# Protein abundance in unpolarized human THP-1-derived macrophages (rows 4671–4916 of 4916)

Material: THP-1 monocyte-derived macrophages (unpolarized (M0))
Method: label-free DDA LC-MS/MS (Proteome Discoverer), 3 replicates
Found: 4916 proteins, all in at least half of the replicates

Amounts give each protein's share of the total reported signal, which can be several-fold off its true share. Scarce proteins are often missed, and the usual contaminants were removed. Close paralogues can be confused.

gene name,description,share (ppm),found in
RELCH,RAB11-binding protein RELCH,1.2,3/3
ACOT4,Peroxisomal succinyl-coenzyme A thioesterase,1.2,3/3
PRPF39,Pre-mRNA-processing factor 39,1.2,3/3
LIN7A,Protein lin-7 homolog A,1.2,2/3
KLHDC4,Kelch domain-containing protein 4,1.2,3/3
MAD1L1,Mitotic spindle assembly checkpoint protein MAD1,1.2,3/3
GPATCH8,G patch domain-containing protein 8,1.2,2/3
TBC1D22A,TBC1 domain family member 22A,1.2,3/3
PYCR1,"Pyrroline-5-carboxylate reductase 1, mitochondrial",1.2,3/3
PKIB,cAMP-dependent protein kinase inhibitor beta,1.2,3/3
MED18,Mediator of RNA polymerase II transcription subunit 18,1.2,2/3
FYTTD1,UAP56-interacting factor,1.2,2/3
GFM2,"Ribosome-releasing factor 2, mitochondrial",1.2,2/3
PTMS,Parathymosin,1.2,3/3
DDX59,Probable ATP-dependent RNA helicase DDX59,1.2,3/3
COQ6,"Ubiquinone biosynthesis monooxygenase COQ6, mitochondrial",1.1,2/3
GLT8D1,Glycosyltransferase 8 domain-containing protein 1,1.1,3/3
MELTF,Melanotransferrin,1.1,3/3
EIF4ENIF1,Eukaryotic translation initiation factor 4E transporter,1.1,2/3
TPST1,Protein-tyrosine sulfotransferase 1,1.1,2/3
GINS3,DNA replication complex GINS protein PSF3,1.1,3/3
HECTD3,E3 ubiquitin-protein ligase HECTD3,1.1,3/3
STX11,Syntaxin-11,1.1,2/3
LDB1,LIM domain-binding protein 1,1.1,2/3
TTC27,Tetratricopeptide repeat protein 27,1.1,3/3
S100B,Protein S100-B,1.1,3/3
HPS6,BLOC-2 complex member HPS6,1.1,2/3
TRMT11,tRNA (guanine(10)-N(2))-methyltransferase TRMT11,1.1,3/3
MADD,MAP kinase-activating death domain protein,1.1,2/3
CLEC5A,C-type lectin domain family 5 member A,1.1,2/3
AFAP1,Actin filament-associated protein 1,1.1,3/3
YEATS4,YEATS domain-containing protein 4,1.1,3/3
ANKMY2,Ankyrin repeat and MYND domain-containing protein 2,1.1,2/3
TUSC2,Tumor suppressor candidate 2,1.1,2/3
CORO2B,Coronin-2B,1.1,2/3
TMEM209,Transmembrane protein 209,1.1,2/3
MFSD5,Molybdate-anion transporter,1,2/3
CASP10,Caspase-10,1,2/3
SEMA7A,Semaphorin-7A,1,3/3
DVL3,Segment polarity protein dishevelled homolog DVL-3,1,3/3
ALKBH5,RNA demethylase ALKBH5,1,3/3
LRRC25,Leucine-rich repeat-containing protein 25,1,3/3
ENAH,Protein enabled homolog,1,3/3
GTF2H4,General transcription factor IIH subunit 4,1,3/3
ZNHIT2,Zinc finger HIT domain-containing protein 2,1,3/3
CPEB2,Cytoplasmic polyadenylation element-binding protein 2,1,2/3
FAM76A,Protein FAM76A,1,2/3
IGF2,Insulin-like growth factor 2,1,2/3
SP110,Sp110 nuclear body protein,1,3/3
TFPI2,Tissue factor pathway inhibitor 2,1,2/3
EHHADH,Peroxisomal bifunctional enzyme,0.99,3/3
CBLL1,E3 ubiquitin-protein ligase Hakai,0.99,2/3
AGPAT1,1-acyl-sn-glycerol-3-phosphate acyltransferase alpha,0.98,3/3
UGCG,Ceramide glucosyltransferase,0.98,2/3
SLC11A2,Natural resistance-associated macrophage protein 2,0.98,3/3
ZGPAT,Zinc finger CCCH-type with G patch domain-containing protein,0.98,3/3
MEAK7,MTOR-associated protein MEAK7,0.97,2/3
P2RX7,P2X purinoceptor 7,0.97,2/3
TMEM222,Transmembrane protein 222,0.97,2/3
NAA38,"N-alpha-acetyltransferase 38, NatC auxiliary subunit",0.97,2/3
RTN4IP1,"NAD(P)H oxidoreductase RTN4IP1, mitochondrial",0.96,2/3
CIB1,Calcium and integrin-binding protein 1,0.96,3/3
DDX31,ATP-dependent DNA helicase DDX31,0.95,2/3
FBLN1,Fibulin-1,0.95,2/3
SLC15A4,Solute carrier family 15 member 4,0.95,3/3
COMMD7,COMM domain-containing protein 7,0.94,2/3
TRAPPC9,Trafficking protein particle complex subunit 9,0.94,2/3
SAMD4B,Protein Smaug homolog 2,0.93,3/3
SERPINE2,Glia-derived nexin,0.93,3/3
FAM83H,Protein FAM83H,0.93,2/3
TMEM63B,Mechanosensitive cation channel TMEM63B,0.92,2/3
PPP1R21,Protein phosphatase 1 regulatory subunit 21,0.92,3/3
MTM1,Myotubularin,0.91,3/3
PPCDC,Phosphopantothenoylcysteine decarboxylase,0.9,2/3
MAEA,E3 ubiquitin-protein transferase MAEA,0.9,2/3
DOCK4,Dedicator of cytokinesis protein 4,0.89,2/3
CEP131,Centrosomal protein of 131 kDa,0.89,3/3
RSBN1,Lysine-specific demethylase 9,0.89,3/3
IRF2BPL,Probable E3 ubiquitin-protein ligase IRF2BPL,0.89,3/3
GGA3,ADP-ribosylation factor-binding protein GGA3,0.89,3/3
ARHGAP12,Rho GTPase-activating protein 12,0.88,2/3
PSMG3,Proteasome assembly chaperone 3,0.88,2/3
SLC1A3,Excitatory amino acid transporter 1,0.88,3/3
PREX1,"Phosphatidylinositol 3,4,5-trisphosphate-dependent Rac exchanger 1 protein",0.88,2/3
RPP30,Ribonuclease P protein subunit p30,0.87,2/3
RNF14,E3 ubiquitin-protein ligase RNF14,0.87,2/3
ZNF148,Zinc finger protein 148,0.86,2/3
RAB11FIP5,Rab11 family-interacting protein 5,0.84,3/3
IVNS1ABP,Influenza virus NS1A-binding protein,0.84,2/3
SLC25A25,Mitochondrial adenyl nucleotide antiporter SLC25A25,0.84,2/3
IPO11,Importin-11,0.83,3/3
ORC5,Origin recognition complex subunit 5,0.83,3/3
TMEM38B,Trimeric intracellular cation channel type B,0.83,2/3
GIMAP2,GTPase IMAP family member 2,0.82,3/3
MMAA,"Methylmalonic aciduria type A protein, mitochondrial",0.82,2/3
RABEP1,Rab GTPase-binding effector protein 1,0.82,3/3
SCAMP4,Secretory carrier-associated membrane protein 4,0.81,3/3
TUBB8,Tubulin beta-8 chain,0.81,2/3
NCOA7,Nuclear receptor coactivator 7,0.8,3/3
OGFOD1,Prolyl 3-hydroxylase OGFOD1,0.79,3/3
GATC,"Glutamyl-tRNA(Gln) amidotransferase subunit C, mitochondrial",0.78,2/3
SELENOS,Selenoprotein S,0.78,2/3
UCKL1,Uridine-cytidine kinase-like 1,0.78,3/3
ORC2,Origin recognition complex subunit 2,0.78,3/3
CENPC,Centromere protein C,0.77,2/3
RGL2,Ral guanine nucleotide dissociation stimulator-like 2,0.77,3/3
WDHD1,WD repeat and HMG-box DNA-binding protein 1,0.75,3/3
SLC43A2,Large neutral amino acids transporter small subunit 4,0.75,2/3
COMMD1,COMM domain-containing protein 1,0.74,2/3
FTO,Alpha-ketoglutarate-dependent dioxygenase FTO,0.74,3/3
MLYCD,"Malonyl-CoA decarboxylase, mitochondrial",0.74,2/3
LRBA,Lipopolysaccharide-responsive and beige-like anchor protein,0.73,3/3
ZNF22,Zinc finger protein 22,0.73,3/3
UVRAG,UV radiation resistance-associated gene protein,0.73,3/3
TRAF6,TNF receptor-associated factor 6,0.73,2/3
GXYLT1,Glucoside xylosyltransferase 1,0.72,3/3
FBXL20,F-box/LRR-repeat protein 20,0.72,2/3
SETD1A,Histone-lysine N-methyltransferase SETD1A,0.72,2/3
EARS2,"Nondiscriminating glutamyl-tRNA synthetase EARS2, mitochondrial",0.71,3/3
UTP6,U3 small nucleolar RNA-associated protein 6 homolog,0.71,3/3
VPS51,Vacuolar protein sorting-associated protein 51 homolog,0.71,3/3
ZSWIM8,Zinc finger SWIM domain-containing protein 8,0.7,3/3
ARK2N,Protein ARK2N,0.7,3/3
CYHR1,Cysteine and histidine-rich protein 1,0.7,3/3
ATP11B,Phospholipid-transporting ATPase IF,0.69,3/3
ATPAF1,ATP synthase mitochondrial F1 complex assembly factor 1,0.69,3/3
NBEAL2,Neurobeachin-like protein 2,0.69,3/3
ZNRF2,E3 ubiquitin-protein ligase ZNRF2,0.69,2/3
GPR89B,Golgi pH regulator B,0.68,2/3
PTGR3,Prostaglandin reductase 3,0.68,3/3
RASA2,Ras GTPase-activating protein 2,0.68,3/3
DHODH,"Dihydroorotate dehydrogenase (quinone), mitochondrial",0.68,2/3
MYO5A,Unconventional myosin-Va,0.68,2/3
PARP4,Protein mono-ADP-ribosyltransferase PARP4,0.68,3/3
GMEB2,Glucocorticoid modulatory element-binding protein 2,0.67,2/3
ZNF131,Zinc finger protein 131,0.66,3/3
FBXW11,F-box/WD repeat-containing protein 11,0.66,2/3
KDM5C,Lysine-specific demethylase 5C,0.66,3/3
NSUN5,28S rRNA (cytosine-C(5))-methyltransferase,0.65,3/3
FGF2,Fibroblast growth factor 2,0.65,2/3
SEZ6L2,Seizure 6-like protein 2,0.64,2/3
FAM118B,Protein FAM118B,0.64,2/3
ARFRP1,ADP-ribosylation factor-related protein 1,0.63,3/3
RIF1,Telomere-associated protein RIF1,0.61,2/3
MRPS10,Small ribosomal subunit protein uS10m,0.61,3/3
SHFL,Shiftless antiviral inhibitor of ribosomal frameshifting protein,0.61,3/3
PHF14,PHD finger protein 14,0.61,3/3
L3MBTL3,Lethal(3)malignant brain tumor-like protein 3,0.6,3/3
SETD7,Histone-lysine N-methyltransferase SETD7,0.6,2/3
SCRN3,Secernin-3,0.6,3/3
TSR2,Pre-rRNA-processing protein TSR2 homolog,0.6,2/3
SMYD3,Histone-lysine N-methyltransferase SMYD3,0.6,2/3
NUDT16,U8 snoRNA-decapping enzyme,0.57,2/3
DDX10,Probable ATP-dependent RNA helicase DDX10,0.57,2/3
SPNS1,Protein spinster homolog 1,0.56,3/3
ANAPC4,Anaphase-promoting complex subunit 4,0.56,3/3
MAP2K7,Dual specificity mitogen-activated protein kinase kinase 7,0.56,2/3
YIF1A,Protein YIF1A,0.56,2/3
TMOD1,Tropomodulin-1,0.55,3/3
RPAP1,RNA polymerase II-associated protein 1,0.55,3/3
AHNAK2,Protein AHNAK2,0.54,3/3
PRKD3,Serine/threonine-protein kinase D3,0.53,2/3
SZT2,KICSTOR complex protein SZT2,0.53,3/3
WDR48,WD repeat-containing protein 48,0.53,2/3
GRAMD1A,Protein Aster-A,0.53,2/3
BSDC1,BSD domain-containing protein 1,0.53,2/3
CSNK1G1,Casein kinase I isoform gamma-1,0.52,3/3
WIPI2,WD repeat domain phosphoinositide-interacting protein 2,0.52,2/3
MTR,Methionine synthase,0.52,3/3
TMEM161A,Transmembrane protein 161A,0.51,3/3
FN3K,Fructosamine-3-kinase,0.51,2/3
ZC3H7A,Zinc finger CCCH domain-containing protein 7A,0.5,2/3
GLIPR1,Glioma pathogenesis-related protein 1,0.5,2/3
ACADSB,"Short/branched chain specific acyl-CoA dehydrogenase, mitochondrial",0.5,2/3
ORC3,Origin recognition complex subunit 3,0.5,3/3
LRSAM1,E3 ubiquitin-protein ligase LRSAM1,0.49,3/3
TRIOBP,TRIO and F-actin-binding protein,0.49,3/3
TAPBPL,Tapasin-related protein,0.48,2/3
MTMR2,"Phosphatidylinositol-3,5-bisphosphate 3-phosphatase MTMR2",0.47,2/3
PLXNA1,Plexin-A1,0.47,2/3
EAF1,ELL-associated factor 1,0.47,3/3
SPINT1,Kunitz-type protease inhibitor 1,0.46,2/3
NGLY1,Peptide-N(4)-(N-acetyl-beta-glucosaminyl)asparagine amidase,0.46,3/3
GSDME,Gasdermin-E,0.46,2/3
HELZ,Probable helicase with zinc finger domain,0.46,3/3
ARMC9,LisH domain-containing protein ARMC9,0.45,2/3
MAN2B2,Epididymis-specific alpha-mannosidase,0.45,3/3
OCRL,Inositol polyphosphate 5-phosphatase OCRL,0.45,2/3
STAG1,Cohesin subunit SA-1,0.45,3/3
PCNT,Pericentrin,0.45,3/3
SLC6A6,Sodium- and chloride-dependent taurine transporter,0.45,2/3
RRAD,GTP-binding protein RAD,0.44,2/3
KDM2A,Lysine-specific demethylase 2A,0.44,2/3
DNM1,Dynamin-1,0.43,2/3
ZBTB21,Zinc finger and BTB domain-containing protein 21,0.42,2/3
GCH1,GTP cyclohydrolase 1,0.42,2/3
GLE1,mRNA export factor GLE1,0.41,3/3
CXXC1,CXXC-type zinc finger protein 1,0.41,2/3
FCAR,Immunoglobulin alpha Fc receptor,0.41,2/3
CEP152,Centrosomal protein of 152 kDa,0.41,3/3
SUGP2,SURP and G-patch domain-containing protein 2,0.4,3/3
C1orf198,Uncharacterized protein C1orf198,0.4,2/3
THADA,tRNA (32-2'-O)-methyltransferase regulator THADA,0.39,3/3
ACVR2A,Activin receptor type-2A,0.39,2/3
SLC25A40,Mitochondrial glutathione transporter SLC25A40,0.38,2/3
RFX2,DNA-binding protein RFX2,0.38,2/3
BLOC1S4,Biogenesis of lysosome-related organelles complex 1 subunit 4,0.38,3/3
CGREF1,Cell growth regulator with EF hand domain protein 1,0.37,2/3
ZMYM2,Zinc finger MYM-type protein 2,0.37,2/3
WAC,WW domain-containing adapter protein with coiled-coil,0.36,3/3
CFL2,Cofilin-2,0.34,2/3
CASS4,Cas scaffolding protein family member 4,0.33,2/3
DENND4C,DENN domain-containing protein 4C,0.33,2/3
NBAS,NBAS subunit of NRZ tethering complex,0.33,2/3
FDX1,"Adrenodoxin, mitochondrial",0.31,2/3
POLR2M,DNA-directed RNA polymerase II subunit GRINL1A,0.31,2/3
WDR13,WD repeat-containing protein 13,0.3,2/3
CDC37L1,Hsp90 co-chaperone Cdc37-like 1,0.27,2/3
POMK,Protein O-mannose kinase,0.27,3/3
TSC2,Tuberin,0.27,2/3
NFIC,Nuclear factor 1 C-type,0.27,2/3
VWA5A,von Willebrand factor A domain-containing protein 5A,0.27,3/3
RIN1,Ras and Rab interactor 1,0.26,3/3
VAV2,Guanine nucleotide exchange factor VAV2,0.24,3/3
GSTCD,Glutathione S-transferase C-terminal domain-containing protein,0.24,2/3
ZZEF1,Zinc finger ZZ-type and EF-hand domain-containing protein 1,0.24,2/3
ENOSF1,Mitochondrial enolase superfamily member 1,0.23,2/3
DYM,Dymeclin,0.22,3/3
EPDR1,Mammalian ependymin-related protein 1,0.22,2/3
MINPP1,Multiple inositol polyphosphate phosphatase 1,0.22,3/3
NAA16,"N-alpha-acetyltransferase 16, NatA auxiliary subunit",0.21,3/3
WDR45B,WD repeat domain phosphoinositide-interacting protein 3,0.21,3/3
PARVB,Beta-parvin,0.2,2/3
FBXO38,F-box only protein 38,0.2,2/3
NPL,N-acetylneuraminate lyase,0.19,2/3
COG8,Conserved oligomeric Golgi complex subunit 8,0.19,2/3
VAT1L,Synaptic vesicle membrane protein VAT-1 homolog-like,0.19,2/3
RETSAT,"All-trans-retinol 13,14-reductase",0.17,2/3
SPC25,Kinetochore protein Spc25,0.16,2/3
PRKAR2B,cAMP-dependent protein kinase type II-beta regulatory subunit,0.16,2/3
COMMD4,COMM domain-containing protein 4,0.14,2/3
TTI1,TELO2-interacting protein 1 homolog,0.14,3/3
ZDHHC17,Palmitoyltransferase ZDHHC17,0.12,3/3
HYCC1,Hyccin,0.11,2/3
NAF1,H/ACA ribonucleoprotein complex non-core subunit NAF1,0.049,2/3
PHKB,Phosphorylase b kinase regulatory subunit beta,0.033,2/3